Caenorhabditis elegans ATP-dependent RNA helicase glh-3 (glh-3)

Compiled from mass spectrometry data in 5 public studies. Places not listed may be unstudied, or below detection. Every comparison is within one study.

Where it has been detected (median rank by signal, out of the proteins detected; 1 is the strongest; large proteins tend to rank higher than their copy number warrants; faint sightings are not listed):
• gonad	no. 680 of 2500 (1 study)
• L4 larva	no. 2700 of 6000 (1 study)
• young adult	no. 3500 of 5400 (1 study)

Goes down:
• day 6 vs day 0, wild type — insoluble protein aggregates from Caenorhabditis elegans — 1.6x (n=3)

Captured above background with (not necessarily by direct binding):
• TurboID::PRG-1 pull-down vs TurboID::PIE-1 3'UTR control — TurboID proximity-labelling pull-downs from adult Caenorhabditis elegans — 13x (n=3)

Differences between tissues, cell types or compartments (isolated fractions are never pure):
• gonad vs intestine, tissue pooled from five worms — Caenorhabditis elegans — 7.4x higher (n=4)